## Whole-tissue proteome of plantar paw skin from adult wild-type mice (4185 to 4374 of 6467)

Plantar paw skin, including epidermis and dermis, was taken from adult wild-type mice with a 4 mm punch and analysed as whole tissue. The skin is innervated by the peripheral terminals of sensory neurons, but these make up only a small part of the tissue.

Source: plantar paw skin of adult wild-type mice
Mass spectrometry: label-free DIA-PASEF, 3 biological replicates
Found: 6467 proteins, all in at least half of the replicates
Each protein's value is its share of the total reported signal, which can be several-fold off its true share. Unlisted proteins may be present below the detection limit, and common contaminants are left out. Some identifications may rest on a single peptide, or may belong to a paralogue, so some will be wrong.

| rank | gene name | accession | name | share (ppm) | detected in |
| --- | --- | --- | --- | --- | --- |
| 4185 | Clip2 | Q9Z0H8 | CAP-Gly domain-containing linker protein 2 | 23 | 3/3 |
| 4186 | Rai14 | Q9EP71 | Ankycorbin | 23 | 3/3 |
| 4187 | Ppox | P51175 | Protoporphyrinogen oxidase | 23 | 3/3 |
| 4188 | Usp19 | Q3UJD6 | Ubiquitin carboxyl-terminal hydrolase 19 | 23 | 3/3 |
| 4189 | Dph5 | Q9CWQ0 | Diphthine methyl ester synthase | 23 | 3/3 |
| 4190 | Plekhf2 | Q91WB4 | Pleckstrin homology domain-containing family F member 2 | 23 | 3/3 |
| 4191 | Hsd3b6 | O35469 | 3 beta-hydroxysteroid dehydrogenase/Delta 5-->4-isomerase type 6 | 23 | 3/3 |
| 4192 | Zc3h14 | Q8BJ05 | Zinc finger CCCH domain-containing protein 14 | 23 | 3/3 |
| 4193 | Luzp1 | Q8R4U7 | Leucine zipper protein 1 | 23 | 3/3 |
| 4194 | Bnip1 | Q6QD59 | Vesicle transport protein SEC20 | 23 | 3/3 |
| 4195 | Micos13 | Q8R404 | MICOS complex subunit MIC13 | 23 | 3/3 |
| 4196 | Ubr2 | Q6WKZ8 | E3 ubiquitin-protein ligase UBR2 | 23 | 3/3 |
| 4197 | Ehd3 | Q9QXY6 | EH domain-containing protein 3 | 23 | 3/3 |
| 4198 | Nup37 | Q9CWU9 | Nucleoporin Nup37 | 23 | 3/3 |
| 4199 | Gipc2 | Q9Z2H7 | PDZ domain-containing protein GIPC2 | 23 | 3/3 |
| 4200 | Cgnl1 | Q6AW69 | Cingulin-like protein 1 | 23 | 3/3 |
| 4201 | Fan1 | Q69ZT1 | Fanconi-associated nuclease 1 | 23 | 2/3 |
| 4202 | Fcf1 | Q9CTH6 | rRNA-processing protein FCF1 homolog | 23 | 3/3 |
| 4203 | Ntm | Q99PJ0 | Neurotrimin | 23 | 3/3 |
| 4204 | Rab31 | Q921E2 | Ras-related protein Rab-31 | 23 | 3/3 |
| 4205 | Rskr | Q5SYL1 | Ribosomal protein S6 kinase-related protein | 23 | 3/3 |
| 4206 | Creld2 | Q9CYA0 | Protein disulfide isomerase Creld2 | 23 | 3/3 |
| 4207 | Frmd6 | Q8C0V9 | FERM domain-containing protein 6 | 23 | 3/3 |
| 4208 | Mrps15 | Q9DC71 | Small ribosomal subunit protein uS15m | 23 | 3/3 |
| 4209 | Pak1ip1 | Q9DCE5 | p21-activated protein kinase-interacting protein 1 | 23 | 3/3 |
| 4210 | Tbl1xr1 | Q8BHJ5 | F-box-like/WD repeat-containing protein TBL1XR1 | 23 | 3/3 |
| 4211 | Mrpl34 | Q99N91 | Large ribosomal subunit protein bL34m | 23 | 3/3 |
| 4212 | Mrps9 | Q9D7N3 | Small ribosomal subunit protein uS9m | 23 | 3/3 |
| 4213 | Msra | Q9D6Y7 | Mitochondrial peptide methionine sulfoxide reductase | 23 | 3/3 |
| 4214 | Cybc1 | Q3TYS2 | Cytochrome b-245 chaperone 1 | 23 | 3/3 |
| 4215 | Bcl2l1 | Q64373 | Bcl-2-like protein 1 | 23 | 3/3 |
| 4216 | Filip1l | Q6P6L0 | Filamin A-interacting protein 1-like | 23 | 3/3 |
| 4217 | Cfap36 | Q8C6E0 | Cilia- and flagella-associated protein 36 | 23 | 3/3 |
| 4218 | Rbm47 | Q91WT8 | RNA-binding protein 47 | 23 | 3/3 |
| 4219 | Cd2bp2 | Q9CWK3 | CD2 antigen cytoplasmic tail-binding protein 2 | 23 | 3/3 |
| 4220 | Xpnpep2 | B1AVD1 | Xaa-Pro aminopeptidase 2 | 23 | 3/3 |
| 4221 | Timm17b | Q9Z0V7 | Mitochondrial import inner membrane translocase subunit Tim17-B | 23 | 3/3 |
| 4222 | Imp4 | Q8VHZ7 | U3 small nucleolar ribonucleoprotein protein IMP4 | 23 | 3/3 |
| 4223 | Pld2 | P97813 | Phospholipase D2 | 23 | 3/3 |
| 4224 | Phf24 | Q80TL4 | PHD finger protein 24 | 23 | 3/3 |
| 4225 | Znf638 | Q61464 | Zinc finger protein 638 | 23 | 3/3 |
| 4226 | Selenoo | Q9DBC0 | Protein adenylyltransferase SelO, mitochondrial | 23 | 3/3 |
| 4227 | Fam177a1 | Q8BR63 | Protein FAM177A1 | 23 | 3/3 |
| 4228 | Aida | Q8C4Q6 | Axin interactor, dorsalization-associated protein | 23 | 3/3 |
| 4229 | Syt1/Syt2 | P46096 | Synaptotagmin-1 | 23 | 3/3 |
| 4230 | Xpnpep3 | B7ZMP1 | Xaa-Pro aminopeptidase 3 | 23 | 3/3 |
| 4231 | Sugp1 | Q8CH02 | SURP and G-patch domain-containing protein 1 | 23 | 3/3 |
| 4232 | Ube4a | E9Q735 | Ubiquitin conjugation factor E4 A | 23 | 3/3 |
| 4233 | Itpkc | Q7TS72 | Inositol-trisphosphate 3-kinase C | 23 | 3/3 |
| 4234 | Scrn3 | Q3TMH2 | Secernin-3 | 23 | 3/3 |
| 4235 | Alcam | Q61490 | CD166 antigen | 23 | 3/3 |
| 4236 | Alg9 | Q8VDI9 | Alpha-1,2-mannosyltransferase ALG9 | 23 | 3/3 |
| 4237 | Ppwd1 | Q8CEC6 | Peptidylprolyl isomerase domain and WD repeat-containing protein 1 | 23 | 3/3 |
| 4238 | Supt4h1a/Supt4h1b | P63271 | Transcription elongation factor SPT4-A | 23 | 3/3 |
| 4239 | Elmo2 | Q8BHL5 | Engulfment and cell motility protein 2 | 23 | 3/3 |
| 4240 | Ubr5 | Q80TP3 | E3 ubiquitin-protein ligase UBR5 | 23 | 3/3 |
| 4241 | Far1 | Q922J9 | Fatty acyl-CoA reductase 1 | 23 | 3/3 |
| 4242 | Pcmtd1 | P59913 | Protein-L-isoaspartate O-methyltransferase domain-containing protein 1 | 23 | 3/3 |
| 4243 | Mmp9 | P41245 | Matrix metalloproteinase-9 | 23 | 2/3 |
| 4244 | Zcchc8 | Q9CYA6 | Zinc finger CCHC domain-containing protein 8 | 23 | 3/3 |
| 4245 | Prr14 | Q7TPN9 | Proline-rich protein 14 | 23 | 3/3 |
| 4246 | Ppm1m | Q8BU27 | Protein phosphatase 1M | 23 | 3/3 |
| 4247 | Ddx20 | Q9JJY4 | Probable ATP-dependent RNA helicase DDX20 | 23 | 3/3 |
| 4248 | Pip4k2b | Q80XI4 | Phosphatidylinositol 5-phosphate 4-kinase type-2 beta | 23 | 3/3 |
| 4249 | Smyd5 | Q3TYX3 | Protein-lysine N-trimethyltransferase SMYD5 | 23 | 3/3 |
| 4250 | Ttpal | Q9D3D0 | Alpha-tocopherol transfer protein-like | 23 | 3/3 |
| 4251 | Ephx3 | Q3V1F8 | Epoxide hydrolase 3 | 23 | 3/3 |
| 4252 | Slc25a35 | Q5SWT3 | Solute carrier family 25 member 35 | 23 | 3/3 |
| 4253 | Commd1 | Q8K4M5 | COMM domain-containing protein 1 | 23 | 3/3 |
| 4254 | Lmod1 | Q8BVA4 | Leiomodin-1 | 23 | 3/3 |
| 4255 | Stx18 | Q8VDS8 | Syntaxin-18 | 23 | 3/3 |
| 4256 | Gtf3c4 | Q8BMQ2 | General transcription factor 3C polypeptide 4 | 23 | 3/3 |
| 4257 | Mindy2 | Q6PDI6 | Ubiquitin carboxyl-terminal hydrolase MINDY-2 | 22 | 3/3 |
| 4258 | Rrp15 | Q9CYX7 | RRP15-like protein | 22 | 3/3 |
| 4259 | Parl | Q5XJY4 | Presenilin-associated rhomboid-like protein, mitochondrial | 22 | 3/3 |
| 4260 | Kif1c | O35071 | Kinesin-like protein KIF1C | 22 | 3/3 |
| 4261 | Abhd5 | Q9DBL9 | 1-acylglycerol-3-phosphate O-acyltransferase ABHD5 | 22 | 3/3 |
| 4262 | Art3 | Q8R2G4 | Ecto-ADP-ribosyltransferase 3 | 22 | 3/3 |
| 4263 | Cyp27a1 | Q9DBG1 | Sterol 26-hydroxylase, mitochondrial | 22 | 3/3 |
| 4264 | Trmt6 | Q8CE96 | tRNA (adenine(58)-N(1))-methyltransferase non-catalytic subunit TRM6 | 22 | 3/3 |
| 4265 | Gad1 | P48318 | Glutamate decarboxylase 1 | 22 | 3/3 |
| 4266 | Dock8 | Q8C147 | Dedicator of cytokinesis protein 8 | 22 | 3/3 |
| 4267 | Pum2 | Q80U58 | Pumilio homolog 2 | 22 | 3/3 |
| 4268 | Epb41/Epb41l3 | P48193 | Protein 4.1 | 22 | 3/3 |
| 4269 | Zbtb8os | Q505B7 | Protein archease | 22 | 2/3 |
| 4270 | Tsr2 | Q8C8T8 | Pre-rRNA-processing protein TSR2 homolog | 22 | 3/3 |
| 4271 | Ltn1 | Q6A009 | E3 ubiquitin-protein ligase listerin | 22 | 3/3 |
| 4272 | Sde2 | Q8K1J5 | Splicing regulator SDE2 | 22 | 3/3 |
| 4273 | Rpap1 | Q80TE0 | RNA polymerase II-associated protein 1 | 22 | 3/3 |
| 4274 | Abitram | Q80ZQ9 | Protein Abitram | 22 | 3/3 |
| 4275 | Slc12a9 | Q99MR3 | Solute carrier family 12 member 9 | 22 | 3/3 |
| 4276 | Dnaaf5 | B9EJR8 | Dynein axonemal assembly factor 5 | 22 | 3/3 |
| 4277 | Calcoco1 | Q8CGU1 | Calcium-binding and coiled-coil domain-containing protein 1 | 22 | 3/3 |
| 4278 | Tmf1 | B9EKI3 | TATA element modulatory factor | 22 | 3/3 |
| 4279 | Sspn | Q62147 | Sarcospan | 22 | 3/3 |
| 4280 | Pla2r1 | Q62028 | Secretory phospholipase A2 receptor | 22 | 3/3 |
| 4281 | Shc1 | P98083 | SHC-transforming protein 1 | 22 | 3/3 |
| 4282 | Lrrc17 | Q9CXD9 | Leucine-rich repeat-containing protein 17 | 22 | 3/3 |
| 4283 | Slc9a3r2 | Slc9a3r2 |  | 22 | 3/3 |
| 4284 | Dennd2d | Q91VV4 | DENN domain-containing protein 2D | 22 | 3/3 |
| 4285 | Frem2 | Q6NVD0 | FRAS1-related extracellular matrix protein 2 | 22 | 3/3 |
| 4286 | Marcksl1 | P28667 | MARCKS-related protein | 22 | 3/3 |
| 4287 | Rars2 | Q3U186 | Probable arginine--tRNA ligase, mitochondrial | 22 | 3/3 |
| 4288 | Mrpl42 | Q9CPV3 | Large ribosomal subunit protein mL42 | 22 | 3/3 |
| 4289 | Slc12a4 | Q9JIS8 | Solute carrier family 12 member 4 | 22 | 3/3 |
| 4290 | Znf593 | Q9DB42 | Zinc finger protein 593 | 22 | 3/3 |
| 4291 | Mup3/Mup4 | P04939 | Major urinary protein 3 | 22 | 2/3 |
| 4292 | Exosc4 | Q921I9 | Exosome complex component RRP41 | 22 | 3/3 |
| 4293 | Ncor1 | Q60974 | Nuclear receptor corepressor 1 | 22 | 3/3 |
| 4294 | Kctd5 | Q8VC57 | BTB/POZ domain-containing protein KCTD5 | 22 | 3/3 |
| 4295 | Mtfr1l | Q9CWE0 | Mitochondrial fission regulator 1-like | 22 | 3/3 |
| 4296 | Bsdc1 | Q80Y55 | BSD domain-containing protein 1 | 22 | 3/3 |
| 4297 | Ercc5 | P35689 | DNA excision repair protein ERCC-5 | 22 | 3/3 |
| 4298 | Dnajb2/Dnajb6 | Q9QYI5 | DnaJ homolog subfamily B member 2 | 22 | 3/3 |
| 4299 | Nfyc | P70353 | Nuclear transcription factor Y subunit gamma | 22 | 3/3 |
| 4300 | Brap | Q99MP8 | BRCA1-associated protein | 22 | 3/3 |
| 4301 | Sec11c | Q9D8V7 | Signal peptidase complex catalytic subunit SEC11C | 22 | 3/3 |
| 4302 | Slc7a6 | Q8BGK6 | Y+L amino acid transporter 2 | 22 | 3/3 |
| 4303 | Mtnd4 | P03911 | NADH-ubiquinone oxidoreductase chain 4 | 22 | 3/3 |
| 4304 | Rprd2 | Q6NXI6 | Regulation of nuclear pre-mRNA domain-containing protein 2 | 22 | 3/3 |
| 4305 | Avil | O88398 | Advillin | 22 | 3/3 |
| 4306 | Mettl16 | Q9CQG2 | RNA N(6)-adenosine-methyltransferase METTL16 | 22 | 3/3 |
| 4307 | Micall1 | Q8BGT6 | MICAL-like protein 1 | 22 | 3/3 |
| 4308 | Edc3 | Q8K2D3 | Enhancer of mRNA-decapping protein 3 | 22 | 3/3 |
| 4309 | Morf4l2 | Q9R0Q4 | Mortality factor 4-like protein 2 | 22 | 3/3 |
| 4310 | Mup11/Mup17/Mup18/… | P04938 | Major urinary protein 11 | 22 | 2/3 |
| 4311 | Ehmt2 | Q9Z148 | Histone-lysine N-methyltransferase EHMT2 | 22 | 3/3 |
| 4312 | Bcap29 | Q61334 | B-cell receptor-associated protein 29 | 22 | 3/3 |
| 4313 | Pdgfrb | P05622 | Platelet-derived growth factor receptor beta | 22 | 3/3 |
| 4314 | Emg1 | O35130 | Ribosomal RNA small subunit methyltransferase NEP1 | 22 | 3/3 |
| 4315 | Armc1 | Q9D7A8 | Armadillo repeat-containing protein 1 | 22 | 3/3 |
| 4316 | Arhgap10 | Q6Y5D8 | Rho GTPase-activating protein 10 | 22 | 3/3 |
| 4317 | Rnaseh2b | Q80ZV0 | Ribonuclease H2 subunit B | 22 | 3/3 |
| 4318 | Pex16 | Q91XC9 | Peroxisomal membrane protein PEX16 | 22 | 3/3 |
| 4319 | Ccdc80 | Q8R2G6 | Coiled-coil domain-containing protein 80 | 22 | 3/3 |
| 4320 | Prmt3 | Q922H1 | Protein arginine N-methyltransferase 3 | 22 | 3/3 |
| 4321 | Thada | A8C756 | tRNA (32-2'-O)-methyltransferase regulator THADA | 22 | 3/3 |
| 4322 | Rasip1 | Q3U0S6 | Ras-interacting protein 1 | 22 | 3/3 |
| 4323 | Hdac3 | O88895 | Histone deacetylase 3 | 22 | 3/3 |
| 4324 | Chmp4c | Q9D7F7 | Charged multivesicular body protein 4c | 22 | 3/3 |
| 4325 | Sh3gl2 | Q62420 | Endophilin-A1 | 22 | 3/3 |
| 4326 | Trps1 | Q925H1 | Zinc finger transcription factor Trps1 | 22 | 3/3 |
| 4327 | Sepsecs | Q6P6M7 | O-phosphoseryl-tRNA(Sec) selenium transferase | 22 | 3/3 |
| 4328 | Senp3 | Q9EP97 | Sentrin-specific protease 3 | 22 | 3/3 |
| 4329 | Efna3 | O08545 | Ephrin-A3 | 22 | 3/3 |
| 4330 | Zswim8 | Q3UHH1 | Zinc finger SWIM domain-containing protein 8 | 22 | 3/3 |
| 4331 | Med25 | Q8VCB2 | Mediator of RNA polymerase II transcription subunit 25 | 22 | 3/3 |
| 4332 | Rph3a | P47708 | Rabphilin-3A | 22 | 3/3 |
| 4333 | Thg1l | Q9CY52 | Probable tRNA(His) guanylyltransferase | 22 | 3/3 |
| 4334 | Gimap4 | Q99JY3 | GTPase IMAP family member 4 | 22 | 3/3 |
| 4335 | Pih1d1 | Q9CQJ2 | PIH1 domain-containing protein 1 | 22 | 3/3 |
| 4336 | Crebbp | P45481 | Histone lysine acetyltransferase CREBBP | 22 | 3/3 |
| 4337 | Adpgk | Q8VDL4 | ADP-dependent glucokinase | 22 | 3/3 |
| 4338 | Ptpn3 | A2ALK8 | Tyrosine-protein phosphatase non-receptor type 3 | 22 | 3/3 |
| 4339 | Mfsd1 | Q9DC37 | Lysosomal dipeptide transporter MFSD1 | 22 | 3/3 |
| 4340 | Mapk9 | Q9WTU6 | Mitogen-activated protein kinase 9 | 21 | 3/3 |
| 4341 | Thnsl2 | Q80W22 | Threonine synthase-like 2 | 21 | 3/3 |
| 4342 | Plbd2 | Q3TCN2 | Putative phospholipase B-like 2 | 21 | 3/3 |
| 4343 | Abca9 | Q8K449 | ATP-binding cassette sub-family A member 9 | 21 | 3/3 |
| 4344 | Snx11 | Q91WL6 | Sorting nexin-11 | 21 | 3/3 |
| 4345 | Rhbg | Q8BUX5 | Ammonium transporter Rh type B | 21 | 3/3 |
| 4346 | Mrps30 | Q9D0G0 | Large ribosomal subunit protein mL65 | 21 | 3/3 |
| 4347 | Klf3 | Q60980 | Krueppel-like factor 3 | 21 | 3/3 |
| 4348 | Sgcg | P82348 | Gamma-sarcoglycan | 21 | 3/3 |
| 4349 | Tp53bp1 | P70399 | TP53-binding protein 1 | 21 | 3/3 |
| 4350 | Ube2e2/Ube2e3 | Q91W82 | Ubiquitin-conjugating enzyme E2 E2 | 21 | 3/3 |
| 4351 | Abhd13 | Q80UX8 | Protein ABHD13 | 21 | 3/3 |
| 4352 | Vps37a | Q8CHS8 | Vacuolar protein sorting-associated protein 37A | 21 | 3/3 |
| 4353 | Gla | P51569 | Alpha-galactosidase A | 21 | 3/3 |
| 4354 | Tram1 | Q91V04 | Translocating chain-associated membrane protein 1 | 21 | 3/3 |
| 4355 | Mre11 | Q61216 | Double-strand break repair protein MRE11 | 21 | 3/3 |
| 4356 | Srcin1 | Q9QWI6 | SRC kinase signaling inhibitor 1 | 21 | 3/3 |
| 4357 | Islr | Q6GU68 | Immunoglobulin superfamily containing leucine-rich repeat protein | 21 | 3/3 |
| 4358 | Jpt2 | Q6PGH2 | Jupiter microtubule associated homolog 2 | 21 | 3/3 |
| 4359 | Abcc4 | E9Q236 | ATP-binding cassette sub-family C member 4 | 21 | 3/3 |
| 4360 | Itch | Q8C863 | E3 ubiquitin-protein ligase Itchy | 21 | 3/3 |
| 4361 | Ankrd2 | Q9WV06 | Ankyrin repeat domain-containing protein 2 | 21 | 3/3 |
| 4362 | Ikbkb | O88351 | Inhibitor of nuclear factor kappa-B kinase subunit beta | 21 | 3/3 |
| 4363 | Arhgap18 | Q8K0Q5 | Rho GTPase-activating protein 18 | 21 | 3/3 |
| 4364 | Fbxo2 | Q80UW2 | F-box only protein 2 | 21 | 3/3 |
| 4365 | Tubgcp3 | P58854 | Gamma-tubulin complex component 3 | 21 | 3/3 |
| 4366 | Rpf1 | Q7TND5 | Ribosome production factor 1 | 21 | 3/3 |
| 4367 | Cpn1 | Q9JJN5 | Carboxypeptidase N catalytic chain | 21 | 3/3 |
| 4368 | Gpam | Q61586 | Glycerol-3-phosphate acyltransferase 1, mitochondrial | 21 | 3/3 |
| 4369 | Ankle2 | Q6P1H6 | Ankyrin repeat and LEM domain-containing protein 2 | 21 | 3/3 |
| 4370 | Ldlrap1 | Q8C142 | Low density lipoprotein receptor adapter protein 1 | 21 | 3/3 |
| 4371 | Fxyd1 | Q9Z239 | Phospholemman | 21 | 3/3 |
| 4372 | Klkb1 | P26262 | Plasma kallikrein | 21 | 3/3 |
| 4373 | Tns3 | Q5SSZ5 | Tensin-3 | 21 | 3/3 |
| 4374 | Eml3 | Q8VC03 | Echinoderm microtubule-associated protein-like 3 | 21 | 3/3 |